== Lrrc42 (Leucine-rich repeat-containing protein 42) in Mus musculus ==

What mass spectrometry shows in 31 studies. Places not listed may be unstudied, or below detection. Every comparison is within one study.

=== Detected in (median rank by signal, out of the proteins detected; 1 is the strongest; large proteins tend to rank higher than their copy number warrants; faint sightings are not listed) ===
lens fiber cells: no. 1400 of 2400 (1 study)
spinal cord neural stem cells: no. 2800 of 5400 (1 study)
spermatocytes: no. 3400 of 7000 (1 study)
testis: no. 4100 of 9600 (2 studies, 3100 to 5200)
spinal cord stem cell cultures: no. 3900 of 7700 (1 study)
retinal progenitor cells: no. 3300 of 4700 (1 study)
Hepa 1-6 cells: no. 4400 of 7800 (1 study)
thymus: no. 4500 of 8000 (1 study)
spermatogonia: no. 4400 of 7300 (1 study)
colon epithelial cells: no. 4600 of 7700 (1 study)
embryo: no. 3900 of 5700 (1 study)
embryonic fibroblasts: no. 4600 of 7700 (5 studies, 4100 to 5200)
embryo head: no. 4800 of 7400 (1 study)
embryonic stem cells: no. 5300 of 7700 (2 studies, 5000 to 5500)

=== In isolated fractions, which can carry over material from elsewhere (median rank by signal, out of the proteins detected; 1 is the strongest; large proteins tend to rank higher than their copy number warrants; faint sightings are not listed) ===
embryonic stem cells, chromatin: no. 1900 of 7900 (1 study)

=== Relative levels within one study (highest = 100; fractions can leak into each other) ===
fractions of neural stem cells: cytosol 100, whole 70, nucleus 23

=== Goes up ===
anti-CD40 + IL-4 (40 h) vs naive — B cells purified from lymph nodes of adult C57BL/6 mice — quantified only in CD40 + IL-4 (n=3)
anti-IgM + anti-CD40 + IL-4 (40 h) vs naive — B cells purified from lymph nodes of adult C57BL/6 mice — quantified only in IgM + CD40 + IL-4 (n=3)
anti-IgM + IL-4 (40 h) vs naive — B cells purified from lymph nodes of adult C57BL/6 mice — quantified only in IgM + IL-4 (n=3)
FOXK1 overexpression vs empty vector, both activated with CD3/CD28 for 48 h — primary CD4+ T cells from mice transduced with a Foxk1 vector vs primary CD4+ T cells from mice transduced with an empty vector — quantified only in FOXK1 48 h (n=4)
CD3/CD28 stimulation for 48 h vs not stimulated, Foxk1 knockout — CD8+ T cells from wild-type mice — 1.6-fold (n=4)
CRM12 C. rodentium-attached cells (6 dpi) vs uninfected — EpCAM+ colonic epithelial cells sorted from distal colon of C57BL/6 mice — 1.5-fold (n=3)
48 h of epiblast-like cell induction vs untreated — mouse embryonic stem cells (E14TG2a) differentiated towards epiblast-like cells — 1.6-fold (n=4)
72 h vs 0 h — mouse embryonic stem cell-derived gastruloids — quantified only in 72 h (n=3)
120 h vs 0 h — mouse embryonic stem cell-derived gastruloids — quantified only in 120 h (n=3)
96 h vs 0 h — mouse embryonic stem cell-derived gastruloids — quantified only in 96 h (n=3)
tirapazamine-resistant subline (kept in 5 µM tirapazamine) vs parental line — mouse MH22a hepatoma cells — 1.3-fold (n=3)
round spermatids vs late diplotene spermatocytes — sorted male germ cells from mouse testis — 3.9-fold (n=3)

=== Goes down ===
CYLD-deficient vs wild-type, day 3 of reprogramming — mouse embryonic fibroblasts and early iPSC colonies during reprogramming with Yamanaka factors — 2.5-fold (n=3)
CYLD-deficient vs wild-type, day 4 of reprogramming — mouse embryonic fibroblasts and early iPSC colonies during reprogramming with Yamanaka factors — 2-fold (n=3)
200 nM halofuginone (5 h) vs untreated, in eIF2α S/S cells — mouse embryonic fibroblasts with wild-type eIF2α (S/S) — 1.5-fold (n=2)
200 nM halofuginone (5 h) vs untreated, in eIF2α A/A cells — mouse embryonic fibroblasts with non-phosphorylatable eIF2α (S51A, A/A) — 1.5-fold (n=2)
Ctu1 knockout vs control, both with 50 nM rapamycin — mouse EPP2 pancreatic cancer cells with doxycycline-induced Cas9 — 1.6-fold (n=5)
postnatal day 15 vs day 10 — oocytes isolated from mouse ovaries — 1.6-fold (n=6)
zygotene vs leptotene spermatocytes — sorted male germ cells from mouse testis — 1.6-fold (n=3)
early diplotene vs late pachytene spermatocytes — sorted male germ cells from mouse testis — 2.1-fold (n=3)

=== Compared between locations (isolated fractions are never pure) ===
nucleus vs whole cell input — mouse neural stem cells — 3-fold lower (n=4)
nucleus vs cytosol — mouse neural stem cells — 4.4-fold lower (n=4)

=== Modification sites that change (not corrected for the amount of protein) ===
S399 phosphorylation (Q8R2U7): JAK2 V617F vs wild-type JAK2, both untreated — mouse Ba/F3 pro-B cells expressing JAK2 — quantified only in V617F untreated (n=4)
S399 phosphorylation (Q8R2U7): quizartinib (24 h) vs untreated — mouse Ba/F3 cells expressing FLT3-ITD with the insertion in the juxtamembrane domain — 2.2-fold lower (n=4)